Pseudomonas putida lon-1 (Lon protease)

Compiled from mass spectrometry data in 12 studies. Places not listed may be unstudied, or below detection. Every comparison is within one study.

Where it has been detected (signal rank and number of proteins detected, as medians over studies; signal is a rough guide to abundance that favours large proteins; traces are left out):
  cultured cells	rank 370 of 1900 (12 studies, middle half 190 to 440)

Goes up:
  Pseudomonas putida KT2440 strain HGL0496 cultured in M9 glucose medium; isoprenol vs no isoprenol: 1.9-fold (n=3)
  Pseudomonas putida KT2440 strain HGL0500 cultured in M9 glucose medium; isoprenol vs no isoprenol: 2.1-fold (n=3)
  Pseudomonas putida KT2440 strain HGL0640 cultured in M9 glucose medium; isoprenol vs no isoprenol: 2.3-fold (n=3)

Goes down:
  engineered Pseudomonas putida KT2440 strain 2162 cells; fleQ deletion vs parent strain: 1.6-fold (n=4)
  engineered Pseudomonas putida KT2440 strain 2162 cells; gacA deletion vs parent strain: 2.2-fold (n=4)